Neurospora crassa utr4, Enolase-phosphatase E1 [Q7SBS7]

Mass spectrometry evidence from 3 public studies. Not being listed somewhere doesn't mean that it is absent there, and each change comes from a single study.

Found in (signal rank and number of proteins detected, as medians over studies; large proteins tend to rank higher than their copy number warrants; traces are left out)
- cultured cells  #1200 of 3200 (2 studies, 1100 to 1300)
- conidia  #1500 of 3600 (1 study)
- mycelium  #1600 of 3600 (1 study)